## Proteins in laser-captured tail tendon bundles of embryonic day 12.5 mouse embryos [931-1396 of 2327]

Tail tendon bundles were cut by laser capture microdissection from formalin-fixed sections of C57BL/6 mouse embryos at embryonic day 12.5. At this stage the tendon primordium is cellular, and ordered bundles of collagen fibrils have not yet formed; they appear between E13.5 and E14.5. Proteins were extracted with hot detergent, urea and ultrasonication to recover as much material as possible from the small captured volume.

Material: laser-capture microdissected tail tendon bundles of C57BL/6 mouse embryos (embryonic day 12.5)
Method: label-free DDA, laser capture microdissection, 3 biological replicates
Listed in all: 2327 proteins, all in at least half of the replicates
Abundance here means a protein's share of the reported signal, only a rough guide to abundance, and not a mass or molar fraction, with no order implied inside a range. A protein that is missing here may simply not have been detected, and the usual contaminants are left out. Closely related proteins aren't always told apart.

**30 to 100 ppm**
Iron-sulfur clusters transporter ABCB7, mitochondrial (Abcb7)
ATP-binding cassette sub-family F member 1 (Abcf1)
Acetyl-CoA carboxylase 1 (Acaca)
Complex I assembly factor ACAD9, mitochondrial (Acad9)
Short-chain specific acyl-CoA dehydrogenase, mitochondrial (Acads)
Alpha-centractin (Actr1a/Actr1b)
Gamma-adducin (Add3)
Adenosine kinase (Adk)
Adenylosuccinate lyase (Adsl)
Adenylosuccinate synthetase isozyme 2 (Adss2)
Putative adenosylhomocysteinase 3 (Ahcyl2)
Adenylate kinase 2, mitochondrial (Ak2)
Aflatoxin B1 aldehyde reductase member 2 (Akr7a2)
Delta-1-pyrroline-5-carboxylate synthase (Aldh18a1)
Delta-1-pyrroline-5-carboxylate dehydrogenase, mitochondrial (Aldh4a1)
4-trimethylaminobutyraldehyde dehydrogenase (Aldh9a1)
Anaphase-promoting complex subunit 1 (Anapc1)
Anaphase-promoting complex subunit 2 (Anapc2)
AP-1 complex subunit mu-1 (Ap1m1)
AP-2 complex subunit mu (Ap2m1)
AP-2 complex subunit sigma (Ap2s1)
AP-3 complex subunit beta-1 (Ap3b1)
AP-3 complex subunit delta-1 (Ap3d1)
Adenine phosphoribosyltransferase (Aprt)
ADP-ribosylation factor 5 (Arf5)
Arginine and glutamate-rich protein 1 (Arglu1)
Rho GTPase-activating protein 1 (Arhgap1)
ADP-ribosylation factor-like protein 1 (Arl1)
PRA1 family protein 3 (Arl6ip5)
Actin-related protein 2/3 complex subunit 1B (Arpc1b)
Aspartyl/asparaginyl beta-hydroxylase (Asph)
ATPase family AAA domain-containing protein 3A (Atad3a)
Sarcoplasmic/endoplasmic reticulum calcium ATPase 1 (Atp2a1)
Plasma membrane calcium-transporting ATPase 1 (Atp2b1/Atp2b2)
ATP synthase F(1) complex subunit delta, mitochondrial (Atp5f1d)
ATPase inhibitor, mitochondrial (Atp5if1)
ATP synthase F(0) complex subunit k, mitochondrial (Atp5mk)
V-type proton ATPase subunit B, brain isoform (Atp6v1b2)
Ataxin 2-like (Atxn2l)
Apoptosis regulator BAX (Bax)
Pre-mRNA-splicing factor SPF27 (Bcas2)
Bcl-2-associated transcription factor 1 (Bclaf1)
Myc box-dependent-interacting protein 1 (Bin1)
Carbonic anhydrase 3 (Ca3)
Caldesmon 1 (Cald1)
Calpain-2 catalytic subunit (Capn2)
Calpain-6 (Capn6)
Cysteine--tRNA ligase, cytoplasmic (Cars1)
Peripheral plasma membrane protein CASK (Cask)
Core-binding factor subunit beta (Cbfb)
Chromobox protein homolog 1 (Cbx1)
Cell division cycle and apoptosis regulator protein 1 (Ccar1)
Cell division cycle protein 16 homolog (Cdc16)
Cell division cycle protein 23 homolog (Cdc23)
Cell division control protein 42 homolog (Cdc42)
Cell division cycle 5-like protein (Cdc5l)
Cyclin-dependent kinase 11B (Cdk11b)
Cyclin-dependent kinase 4 (Cdk4)
Craniofacial development protein 1 (Cfdp1)
Coiled-coil-helix-coiled-coil-helix domain-containing protein 2 (Chchd2)
MICOS complex subunit Mic19 (Chchd3)
Calcium homeostasis endoplasmic reticulum protein (Cherp)
Charged multivesicular body protein 4b (Chmp4b)
Clustered mitochondria protein homolog (Cluh)
UMP-CMP kinase (Cmpk1)
Cytosolic non-specific dipeptidase (Cndp2)
Protein canopy homolog 2 (Cnpy2)
Collagen alpha-1(XVIII) chain (Col18a1)
Collagen alpha-1(VI) chain (Col6a1)
Collagen alpha-2(VI) chain (Col6a2)
COMM domain-containing protein 1 (Commd1)
Coatomer subunit gamma-2 (Copg2)
COP9 signalosome complex subunit 3 (Cops3)
COP9 signalosome complex subunit 5 (Cops5)
COP9 signalosome complex subunit 6 (Cops6)
COP9 signalosome complex subunit 7a (Cops7a)
COP9 signalosome complex subunit 7b (Cops7b)
COP9 signalosome complex subunit 8 (Cops8)
Coronin-1B (Coro1b)
Cytochrome c oxidase subunit 5B, mitochondrial (Cox5b)
Cytochrome c oxidase subunit 6B1 (Cox6b1)
Copine-3 (Cpne3)
Cleavage and polyadenylation specificity factor subunit 1 (Cpsf1)
Crk-like protein (Crkl)
Casein kinase I isoform alpha (Csnk1a1)
Casein kinase II subunit alpha (Csnk2a1)
Casein kinase II subunit beta (Csnk2b)
Cysteine and glycine-rich protein 1 (Csrp1)
Cleavage stimulation factor subunit 1 (Cstf1)
Cleavage stimulation factor subunit 2 (Cstf2)
Cleavage stimulation factor subunit 3 (Cstf3)
Catenin delta-1 (Ctnnd1)
Cathepsin D (Ctsd)
Src substrate cortactin (Cttn)
Cullin-2 (Cul2)
Cullin-3 (Cul3)
Cullin-5 (Cul5)
Cullin-7 (Cul7)
Cytochrome b5 (Cyb5a)
Lanosterol 14-alpha demethylase (Cyp51a1)
CYFIP-related Rac1 interactor B (Cyrib)
Disabled homolog 2 (Dab2)
Acyl-CoA-binding protein (Dbi)
Serine/threonine-protein kinase DCLK1 (Dclk1)
ATP-dependent RNA helicase DDX42 (Ddx42)
2,4-dienoyl-CoA reductase [(3E)-enoyl-CoA-producing], mitochondrial (Decr1)
ATP-dependent DNA/RNA helicase DHX36 (Dhx36)
Exosome complex exonuclease RRP44 (Dis3)
H/ACA ribonucleoprotein complex subunit DKC1 (Dkc1)
Dihydrolipoyllysine-residue acetyltransferase component of pyruvate dehydrogenase complex, mitochondrial (Dlat)
DnaJ homolog subfamily A member 2 (Dnaja2)
DnaJ homolog subfamily C member 8 (Dnajc8)
DnaJ homolog subfamily C member 9 (Dnajc9)
Dynamin-1-like protein (Dnm1l)
Dedicator of cytokinesis protein 1 (Dock1)
Dedicator of cytokinesis protein 11 (Dock11)
Developmentally-regulated GTP-binding protein 1 (Drg1)
Developmentally-regulated GTP-binding protein 2 (Drg2)
Thymidylate kinase (Dtymk)
Deoxyuridine 5'-triphosphate nucleotidohydrolase (Dut)
Dynein light chain 1, cytoplasmic (Dynll1/Dynll2)
Dynein light chain roadblock-type 1 (Dynlrb1)
Enoyl-CoA delta isomerase 1, mitochondrial (Eci1)
EF-hand domain-containing protein D2 (Efhd2)
Eukaryotic translation initiation factor 1A, X-chromosomal (Eif1ax/Eif1a)
Eukaryotic translation initiation factor 2 subunit 2 (Eif2s2)
Eukaryotic translation initiation factor 3 subunit K (Eif3k)
Eukaryotic initiation factor 4A-II (Eif4a2)
Eukaryotic translation initiation factor 6 (Eif6)
Echinoderm microtubule-associated protein-like 4 (Eml4)
Protein 4.1 (Epb41)
Band 4.1-like protein 3 (Epb41l3)
Ephrin type-A receptor 3 (Epha3)
Epidermal growth factor receptor substrate 15-like 1 (Eps15l1)
Endoplasmic reticulum-Golgi intermediate compartment protein 1 (Ergic1)
Extended synaptotagmin-1 (Esyt1)
Exocyst complex component 5 (Exoc5)
FAS-associated factor 2 (Faf2)
Protein FAM98B (Fam98b)
FERM, ARHGEF and pleckstrin domain-containing protein 1 (Farp1)
Fibulin-1 (Fbln1)
F-box only protein 38 (Fbxo38)
Fermitin family homolog 2 (Fermt2)
Fibrinogen alpha chain (Fga)
Peptidyl-prolyl cis-trans isomerase FKBP9 (Fkbp9)
Fragile X messenger ribonucleoprotein 1 (Fmr1)
Ferritin heavy chain (Fth1)
Ras GTPase-activating protein-binding protein 2 (G3bp2)
Glucose-6-phosphate 1-dehydrogenase X (G6pdx)
Neuromodulin (Gap43)
Transcriptional repressor p66-beta (Gatad2b)
Gem-associated protein 5 (Gemin5)
ATPase GET3 (Get3)
ARF GTPase-activating protein GIT1 (Git1)
Golgi-associated plant pathogenesis-related protein 1 (Glipr2)
Lactoylglutathione lyase (Glo1)
Glia maturation factor beta (Gmfb)
Guanine nucleotide-binding protein subunit alpha-11 (Gna11)
Guanine nucleotide-binding protein G(i) subunit alpha-3 (Gnai3)
Guanine nucleotide-binding protein G(q) subunit alpha (Gnaq)
Aspartate aminotransferase, cytoplasmic (Got1)
Glypican-1 (Gpc1)
Glutathione peroxidase 7 (Gpx7)
Gasdermin-A (Gsdma)
Glycogen synthase kinase-3 beta (Gsk3b)
Glutathione S-transferase A4 (Gsta4)
Transcription initiation factor IIB (Gtf2b)
General transcription factor 3C polypeptide 1 (Gtf3c1)
Histone H2B type 3-B (H2bc26/H2bu2/H2bc21)
Histidine ammonia-lyase (Hal)
Hexokinase-2 (Hk2)
High mobility group protein HMGI-C (Hmga2)
Heterogeneous nuclear ribonucleoprotein H2 (Hnrnph2)
Heterogeneous nuclear ribonucleoprotein U-like protein 1 (Hnrnpul1)
Very-long-chain 3-oxoacyl-CoA reductase (Hsd17b12)
E3 ubiquitin-protein ligase HUWE1 (Huwe1)
Insulin-degrading enzyme (Ide)
Immunoglobulin kappa variable 8-28 (Igkv8-28)
Scaffold protein ILK (Ilk)
Inositol monophosphatase 1 (Impa1)
Ras GTPase-activating-like protein IQGAP1 (Iqgap1)
Interferon regulatory factor 2-binding protein 1 (Irf2bp1)
IST1 homolog (Ist1)
Inositol-3-phosphate synthase 1 (Isyna1)
Inter-alpha-trypsin inhibitor heavy chain H2 (Itih2)
Inosine triphosphate pyrophosphatase (Itpa)
Isovaleryl-CoA dehydrogenase, mitochondrial (Ivd)
Protein Jumonji (Jarid2)
Jupiter microtubule associated homolog 2 (Jpt2)
Histone acetyltransferase KAT7 (Kat7)
Lysine-specific histone demethylase 1A (Kdm1a)
KH domain-containing, RNA-binding, signal transduction-associated protein 3 (Khdrbs3)
Kinesin-like protein KIF2A (Kif2a)
Kinesin light chain 1 (Klc1)
Kelch-like protein 41 (Klhl41)
Importin subunit alpha-4 (Kpna3)
Kinectin (Ktn1)
Laminin subunit beta-1 (Lamb1)
Laminin subunit gamma-1 (Lamc1)
DNA ligase 1 (Lig1)
Lon protease homolog, mitochondrial (Lonp1)
Leucine-rich repeat-containing protein 40 (Lrrc40)
U6 snRNA-associated Sm-like protein LSm4 (Lsm4)
Putative RNA-binding protein Luc7-like 1 (Luc7l)
Luc7-like protein 3 (Luc7l3)
Acyl-protein thioesterase 1 (Lypla1)
Mitotic spindle assembly checkpoint protein MAD2A (Mad2l1)
Microtubule-associated protein 1 light chain 3 beta (Map1lc3b)
Microtubule-associated protein 1S (Map1s)
Dual specificity mitogen-activated protein kinase kinase 1 (Map2k1)
Microtubule-associated protein 4 (Map4)
Mitogen-activated protein kinase kinase kinase kinase 4 (Map4k4)
C-Jun-amino-terminal kinase-interacting protein 3 (Mapk8ip3/Spag9)
Methionine adenosyltransferase 2 subunit beta (Mat2b)
Protein MEMO1 (Memo1)
LRP chaperone MESD (Mesd)
Methionine aminopeptidase 2 (Metap2)
Proliferation marker protein Ki-67 (Mki67)
Adenylyltransferase and sulfurtransferase MOCS3 (Mocs3)
Putative helicase MOV-10 (Mov10)
Methylthioribose-1-phosphate isomerase (Mri1)
mRNA turnover protein 4 homolog (Mrto4)
Metastasis-associated protein MTA1 (Mta1)
Mitochondrial carrier homolog 2 (Mtch2)
Protein LYRIC (Mtdh)
Monofunctional C1-tetrahydrofolate synthase, mitochondrial (Mthfd1l)
Exosome RNA helicase MTR4 (Mtrex)
Myosin-binding protein H (Mybph)
MYG1 exonuclease (Myg1)
Unconventional myosin-Ib (Myo1b)
N-alpha-acetyltransferase 50 (Naa50)
N-acetylneuraminate-9-phosphate synthase (Nans)
Non-SMC condensin I complex, subunit G (Ncapg)
Condensin complex subunit 2 (Ncaph)
Nuclear cap-binding protein subunit 2 (Ncbp2)
Nck-associated protein 1 (Nckap1)
Nuclear receptor coactivator 5 (Ncoa5)
NADH dehydrogenase [ubiquinone] 1 alpha subcomplex subunit 10, mitochondrial (Ndufa10)
NADH dehydrogenase [ubiquinone] 1 alpha subcomplex subunit 13 (Ndufa13)
NADH dehydrogenase [ubiquinone] 1 alpha subcomplex subunit 9, mitochondrial (Ndufa9)
NADH dehydrogenase [ubiquinone] 1 beta subcomplex subunit 4 (Ndufb4)
NADH dehydrogenase [ubiquinone] iron-sulfur protein 3, mitochondrial (Ndufs3)
NADH dehydrogenase [ubiquinone] flavoprotein 1, mitochondrial (Ndufv1)
Ubiquitin-like protein NEDD8 (Nedd8)
28S rRNA (cytosine-C(5))-methyltransferase (Nop2)
Nuclear protein localization protein 4 homolog (Nploc4)
GTPase NRas (Nras/Kras)
RNA cytosine C(5)-methyltransferase NSUN2 (Nsun2)
7-methylguanosine phosphate-specific 5'-nucleotidase (Nt5c3b)
ADP-sugar pyrophosphatase (Nudt5)
Nuclear pore complex protein Nup107 (Nup107)
Nuclear pore complex protein Nup214 (Nup214)
Nuclear pore complex protein Nup54 (Nup54)
Nuclear pore complex protein Nup98-Nup96 (Nup98)
Nuclear RNA export factor 1 (Nxf1)
Nucleoredoxin (Nxn)
Obscurin-like protein 1 (Obsl1)
Succinyl-CoA:3-ketoacid coenzyme A transferase 1, mitochondrial (Oxct1)
Serine/threonine-protein kinase OSR1 (Oxsr1)
Protein kinase C and casein kinase substrate in neurons protein 2 (Pacsin2)
Platelet-activating factor acetylhydrolase IB subunit alpha2 (Pafah1b2)
Polyadenylate-binding protein-interacting protein 1 (Paip1)
Serine/threonine-protein kinase PAK 2 (Pak2/Pak3)
Palladin (Palld)
Bifunctional 3'-phosphoadenosine 5'-phosphosulfate synthase 1 (Papss1)
Alpha-parvin (Parva)
Protein PBDC1 (Pbdc1)
Protein polybromo-1 (Pbrm1)
Pyruvate carboxylase, mitochondrial (Pc)
PEST proteolytic signal-containing nuclear protein (Pcnp)
Programmed cell death protein 10 (Pdcd10)
Programmed cell death 6-interacting protein (Pdcd6ip)
Pyruvate dehydrogenase E1 component subunit alpha, somatic form, mitochondrial (Pdha1)
Pyruvate dehydrogenase E1 component subunit beta, mitochondrial (Pdhb)
Pyridoxal-dependent decarboxylase domain-containing protein 1 (Pdxdc1)
Proline-, glutamic acid- and leucine-rich protein 1 (Pelp1)
Pescadillo homolog (Pes1)
Prefoldin subunit 1 (Pfdn1)
Prefoldin subunit 6 (Pfdn6)
Serine/threonine-protein phosphatase PGAM5, mitochondrial (Pgam5)
Phosphoglucomutase-like protein 5 (Pgm5)
14 kDa phosphohistidine phosphatase (Phpt1)
Phosphatidylinositol-binding clathrin assembly protein (Picalm)
Phosphatidylinositol transfer protein beta isoform (Pitpnb)
Presequence protease, mitochondrial (Pitrm1)
Plakophilin-1 (Pkp1)
Plakophilin-4 (Pkp4)
1-phosphatidylinositol 4,5-bisphosphate phosphodiesterase gamma-1 (Plcg1)
Procollagen-lysine,2-oxoglutarate 5-dioxygenase 2 (Plod2)
Pleiotropic regulator 1 (Plrg1)
Purine nucleoside phosphorylase (Pnp)
Protein POF1B (Pof1b)
DNA polymerase delta catalytic subunit (Pold1)
Polymerase delta-interacting protein 3 (Poldip3)
DNA-directed RNA polymerase II subunit RPB1 (Polr2a)
DNA-directed RNA polymerases I, II, and III subunit RPABC1 (Polr2e)
NADPH--cytochrome P450 reductase (Por)
Amidophosphoribosyltransferase (Ppat)
Peptidyl-prolyl cis-trans isomerase C (Ppic)
Peptidyl-prolyl cis-trans isomerase-like 1 (Ppil1)
Protein phosphatase 1A (Ppm1a)
Protein phosphatase 1G (Ppm1g)
Serine/threonine-protein phosphatase PP1-beta catalytic subunit (Ppp1cb)
Protein phosphatase 1 regulatory subunit 14B (Ppp1r14b)
Protein phosphatase 3 catalytic subunit alpha (Ppp3ca)
Serine/threonine-protein phosphatase 4 catalytic subunit (Ppp4c)
Thioredoxin-dependent peroxide reductase, mitochondrial (Prdx3)
Serine/threonine-protein kinase PRP4 homolog (Prp4k)
U4/U6 small nuclear ribonucleoprotein Prp31 (Prpf31)
Pre-mRNA-processing factor 40 homolog A (Prpf40a)
Protein PRRC2C (Prrc2c)
Proteasome subunit beta type-7 (Psmb7)
26S proteasome non-ATPase regulatory subunit 9 (Psmd9)
Paraspeckle component 1 (Pspc1)
Polypyrimidine tract-binding protein 2 (Ptbp2)
Serine/threonine-protein phosphatase 2A activator (Ptpa)
Tyrosine-protein phosphatase non-receptor type 11 (Ptpn11)
Tyrosine-protein phosphatase non-receptor type 23 (Ptpn23)
Pyrroline-5-carboxylate reductase 2 (Pycr2/Pycr1)
Ras-related protein Rab-8A (Rab8a)
Ankycorbin (Rai14)
Ras-related protein Ral-A (Rala)
Ran-binding protein 3 (Ranbp3)
Rap1 GTPase-GDP dissociation stimulator 1 (Rap1gds1)
Ras-related protein Rap-2c (Rap2c/Rap2a/Rap2b)
RNA binding protein fox-1 homolog 3 (Rbfox3/Rbfox1)
RNA-binding protein 12 (Rbm12)
Pre-mRNA-splicing factor RBM22 (Rbm22)
RNA-binding motif protein, X chromosome (Rbmx)
Recombining binding protein suppressor of hairless (Rbpj)
Reticulocalbin-1 (Rcn1)
Reticulocalbin-2 (Rcn2)
Reticulocalbin-3 (Rcn3)
Protein RER1 (Rer1)
Replication factor C subunit 2 (Rfc2)
Replication factor C subunit 3 (Rfc3)
Replication factor C subunit 4 (Rfc4)
E3 ubiquitin-protein ligase RING2 (Rnf2)
Ribonuclease inhibitor (Rnh1)
RNA-binding protein with serine-rich domain 1 (Rnps1)
Replication protein A 32 kDa subunit (Rpa2)
Large ribosomal subunit protein eL39 (Rpl39)
Regulation of nuclear pre-mRNA domain-containing protein 1A (Rprd1a)
Ras-related protein R-Ras2 (Rras2)
Ribonucleoside-diphosphate reductase subunit M2 (Rrm2)
Ras suppressor protein 1 (Rsu1)
Protein RUFY3 (Rufy3)
Sorting and assembly machinery component 50 homolog (Samm50)
U4/U6.U5 tri-snRNP-associated protein 1 (Sart1)
Ribosome maturation protein SBDS (Sbds)
Sterol carrier protein 2 (Scp2)
Signal peptidase complex catalytic subunit SEC11A (Sec11a)
Protein SEC13 homolog (Sec13)
Protein transport protein Sec23B (Sec23b)
SEC24 homolog C, COPII coat complex component (Sec24c)
Splicing factor 3A subunit 2 (Sf3a2)
Splicing factor 3B subunit 4 (Sf3b4)
Sideroflexin-1 (Sfxn1)
Sphingosine-1-phosphate lyase 1 (Sgpl1)
Small glutamine-rich tetratricopeptide repeat-containing protein alpha (Sgta)
Adapter Sh3bgrl (Sh3bgrl)
Endophilin-B1 (Sh3glb1)
Serine hydroxymethyltransferase, cytosolic (Shmt1)
Paired amphipathic helix protein Sin3a (Sin3a)
Mitochondrial 2-oxoglutarate/malate carrier protein (Slc25a11)
Electrogenic aspartate/glutamate antiporter SLC25A12, mitochondrial (Slc25a12)
SWI/SNF-related matrix-associated actin-dependent regulator of chromatin subfamily D member 1 (Smarcd1)
SWI/SNF-related matrix-associated actin-dependent regulator of chromatin subfamily E member 1 (Smarce1)
Structural maintenance of chromosomes flexible hinge domain-containing protein 1 (Smchd1)
U2 small nuclear ribonucleoprotein B'' (Snrpb2)
Small nuclear ribonucleoprotein F (Snrpf)
SNW domain-containing protein 1 (Snw1)
Sorting nexin-12 (Snx12)
Sorting nexin-3 (Snx3)
Sorting nexin-5 (Snx5)
Spartin (Spart)
Signal peptidase complex subunit 2 (Spcs2)
Msx2-interacting protein (Spen)
Maspardin (Spg21)
Proto-oncogene tyrosine-protein kinase Src (Src)
Sorcin (Sri)
Sarcalumenin (Srl)
Signal recognition particle subunit SRP54 (Srp54)
Signal recognition particle subunit SRP72 (Srp72)
Signal recognition particle receptor subunit beta (Srprb)
Serine/arginine repetitive matrix protein 1 (Srrm1)
Serine/arginine-rich splicing factor 9 (Srsf9)
Translocon-associated protein subunit alpha (Ssr1)
Dolichyl-diphosphooligosaccharide--protein glycosyltransferase subunit STT3B (Stt3b)
Syntaxin-binding protein 1 (Stxbp1)
Succinate--CoA ligase [ADP-forming] subunit beta, mitochondrial (Sucla2)
Succinate--CoA ligase [GDP-forming] subunit beta, mitochondrial (Suclg2)
Protein SGT1 homolog (Sugt1)
Small ubiquitin-related modifier 1 (Sumo1)
Transcription elongation factor SPT5 (Supt5h)
Surfeit locus protein 4 (Surf4)
Supervillin (Svil)
Synaptopodin 2-like protein (Synpo2l)
Tubulin-folding cofactor B (Tbcb)
Very-long-chain enoyl-CoA reductase (Tecr)
Mitochondrial import inner membrane translocase subunit TIM50 (Timm50)
Tight junction protein 1 (Tjp1)
Talin-2 (Tln2)
Transmembrane 9 superfamily member 3 (Tm9sf3)
Transmembrane 9 superfamily member 4 (Tm9sf4)
Transmembrane emp24 domain-containing protein 7 (Tmed7)
Voltage-gated monoatomic cation channel TMEM109 (Tmem109)
Transmembrane protein 33 (Tmem33)
Transmembrane protein 64 (Tmem64)
Tropomodulin-3 (Tmod3)
Troponin C, slow skeletal and cardiac muscles (Tnnc1)
Troponin T, slow skeletal muscle (Tnnt1)
Mitochondrial import receptor subunit TOM40 homolog (Tomm40)
Mitochondrial import receptor subunit TOM70 (Tomm70)
TP53-binding protein 1 (Tp53bp1)
Tubulin polymerization-promoting protein family member 3 (Tppp3)
Transformer-2 protein homolog alpha (Tra2a)
Pachytene checkpoint protein 2 homolog (Trip13)
Tumor susceptibility gene 101 protein (Tsg101)
Tubulin--tyrosine ligase-like protein 12 (Ttll12)
Tubulin beta-2A chain (Tubb2a)
Tubulin beta-4A chain (Tubb4a)
Terminal uridylyltransferase 4 (Tut4)
U2 snRNP-associated SURP motif-containing protein (U2surp)
Ubiquitin-conjugating enzyme E2 K (Ube2k)
Ubiquitin-conjugating enzyme E2 L3 (Ube2l3)
Ubiquitin conjugation factor E4 B (Ube4b)
Ubiquitin-like protein 4A (Ubl4a)
Ubiquilin-1 (Ubqln1)
Ubiquilin-2 (Ubqln2)
E3 ubiquitin-protein ligase UBR4 (Ubr4)
Nucleolar transcription factor 1 (Ubtf)
UBX domain-containing protein 1 (Ubxn1)
Ubiquitin carboxyl-terminal hydrolase isozyme L1 (Uchl1)
Ubiquitin carboxyl-terminal hydrolase isozyme L5 (Uchl5)
Ubiquitin-fold modifier-conjugating enzyme 1 (Ufc1)
UTP--glucose-1-phosphate uridylyltransferase (Ugp2)
E3 ubiquitin-protein ligase UHRF1 (Uhrf1)
Cytochrome b-c1 complex subunit 9 (Uqcr10)
Cytochrome b-c1 complex subunit 7 (Uqcrb)
Cytochrome b-c1 complex subunit Rieske, mitochondrial (Uqcrfs1)
Uroporphyrinogen decarboxylase (Urod)
Ubiquitin carboxyl-terminal hydrolase 10 (Usp10)
Vesicle-associated membrane protein 3 (Vamp3)
Vesicle-associated membrane protein-associated protein B (Vapb)
Vasodilator-stimulated phosphoprotein (Vasp)
Vacuolar protein sorting-associated protein 26A (Vps26a)
Vacuolar protein sorting-associated protein 26B (Vps26b)
Vacuolar protein sorting-associated protein 4B (Vps4b)
Serine/threonine-protein kinase VRK1 (Vrk1)
Tryptophan--tRNA ligase, cytoplasmic (Wars1)
WW domain-binding protein 11 (Wbp11)
WD repeat-containing protein 18 (Wdr18)
tRNA (34-2'-O)-methyltransferase regulator WDR6 (Wdr6)
Exportin-7 (Xpo7)
Exportin-T (Xpot)
5'-3' exoribonuclease 2 (Xrn2)
Y-box-binding protein 3 (Ybx3)
Synaptobrevin homolog YKT6 (Ykt6)
YTH domain-containing family protein 3 (Ythdf3)
Zinc finger CCCH domain-containing protein 15 (Zc3h15)
Zinc finger homeobox protein 3 (Zfhx3/Zfhx4)
Zinc finger protein 334 (Zfp334)
BUB3-interacting and GLEBS motif-containing protein ZNF207 (Znf207)
Zinc finger Ran-binding domain-containing protein 2 (Zranb2)
Zyxin (Zyx)